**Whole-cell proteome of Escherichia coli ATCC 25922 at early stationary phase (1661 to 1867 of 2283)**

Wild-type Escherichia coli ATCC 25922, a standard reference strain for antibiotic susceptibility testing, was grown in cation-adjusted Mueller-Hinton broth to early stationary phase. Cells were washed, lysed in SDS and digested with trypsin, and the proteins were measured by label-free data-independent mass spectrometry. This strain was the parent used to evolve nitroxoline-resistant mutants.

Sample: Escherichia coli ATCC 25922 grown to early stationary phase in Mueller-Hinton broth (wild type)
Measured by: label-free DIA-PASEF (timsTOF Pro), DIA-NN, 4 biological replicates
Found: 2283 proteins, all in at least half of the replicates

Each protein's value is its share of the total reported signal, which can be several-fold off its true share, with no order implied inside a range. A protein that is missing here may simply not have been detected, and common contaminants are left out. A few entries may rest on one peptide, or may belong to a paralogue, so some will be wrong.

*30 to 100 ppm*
allE
ampC
argB
argD
argE
argH
aroL
bcsF
bcsQ
ccmE
citT
clsA
dacB
dbpA
deoR
dgcP
dgoD
dlgD
elyC
emrB
entH
epmA
erfK
eutM
fabY
fadH
fliF
fliL
garP
gatC
glgS
glsA2
gltB
gmhB
hexR
hisI
hybE
ispE
kdpE
kefF
leuB
lipB
loiP
lysA
malG
mdlB
menC
mlaE
mltB
motA
mrcA
mrdA
msrB
msrP
mutH
napB
narH
nfi
nfo
nirD
nth
nudC
pabC
pdxA
pgpC
pqiC
pspC
pstB
psuT
qseB
recR
rimP
rsmB
spy
srlR
sufB
syd
tesB
ulaB
uraA
waaC
xdhB
xylR
yacL
ybdZ
ybfE
ybhF
ybiV
ybjQ
ycjG
yeaE
yeiR
yfbR
ygbI
yhhA
yjdC
ynjA
yoaC
yobB
yrfG
ysgA
zipA

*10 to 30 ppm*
ade
aldB
alsB
bioB
bioD1
bioH
brnQ
btsS
caiB
cheR
cmoM
csdA
cysC
dcm
dcuS
dnaG
dnaQ
eutL
exuT
fadA
fecA
fecB
flgI
fliA
fliG
fsaB
ftnB
gadA
gadC
gcvR
glnL
gsiA
gudX
hda
holB
hypF
ilvH
kbaY
kbaZ
lacA
leuA
livJ
lptF
macA
malZ
mdlA
melR
mobA
mutL
nanT
narP
narQ
nudF
nuoK
phoH
pldA
plsC
plsX
potB
potC
pqqU
pspB
rbsA
rclA
rcsD
rdsA
recC
recQ
rimJ
rimO
rmuC
rpiR
rseA
rsmF
sbcD
sdhE
sfsA
srlD
sseB
thiH
tilS
trpR
ubiA
ybaV
ybcL
ybgI
ybjL
ybjT
ycbX
yccS
ychJ
ydjF
ydjY
yedE
yejM
yfeY
ygeA
yhbW
yhdP
yhfZ
yjjG
ypdB
ypjD
yqiA
zntR